# Insulin-like growth factor-binding protein 3 (IGFBP3), Bos taurus [P20959]

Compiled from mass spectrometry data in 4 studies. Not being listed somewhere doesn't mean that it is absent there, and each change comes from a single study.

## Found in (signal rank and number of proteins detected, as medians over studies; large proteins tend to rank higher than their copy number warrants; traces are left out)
  embryo	#350 of 1700 (1 study)
  myoblasts	#3300 of 4800 (1 study)

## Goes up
  mechanical injury vs uninjured [culture medium of knee articular cartilage explants from 1-2-week-old calves]: 5.4× (n=3)
  injury plus cytokines vs untreated [culture medium of knee articular cartilage explants from 1-2-week-old calves]: 5.8× (n=3)
  dexamethasone vs untreated [culture medium of knee articular cartilage explants from 1-2-week-old calves]: 8.6× (n=3)
  dexamethasone vs none, both after mechanical injury [culture medium of knee articular cartilage explants from 1-2-week-old calves]: 6.4× (n=3)
  dexamethasone vs none, both with injury plus cytokines [culture medium of knee articular cartilage explants from 1-2-week-old calves]: 2.7× (n=3)

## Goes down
  heat inactivation after EV depletion vs no heat inactivation [small extracellular vesicles isolated by ultracentrifugation from foetal bovine serum]: 3× (n=3)
  heat inactivation after EV depletion vs heat inactivation before EV depletion [small extracellular vesicles isolated by ultracentrifugation from foetal bovine serum]: 3.1× (n=3)
  conventional differentiation medium vs undifferentiated myoblasts in myoblast medium [primary bovine myoblast lines derived from skeletal muscle and expanded in culture]: 2.3× (n=2)